4-Acetamidobutanal

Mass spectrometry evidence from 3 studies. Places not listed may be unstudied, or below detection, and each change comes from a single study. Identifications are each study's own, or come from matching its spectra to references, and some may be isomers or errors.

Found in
cultured cells (Bacillus subtilis); 1 study
liver (Mus musculus); 1 study
cultured cells (Mycobacterium tuberculosis); 1 study

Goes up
Bacillus subtilis CU1065 cells grown in LB; 0.15 mM MnCl2 for 60 min vs untreated, mneP mneS deletion: 1.7-fold (n=3)
Bacillus subtilis CU1065 cells grown in LB; 0.15 mM MnCl2 for 60 min vs untreated, yqgC sodA deletion: 1.8-fold (n=3)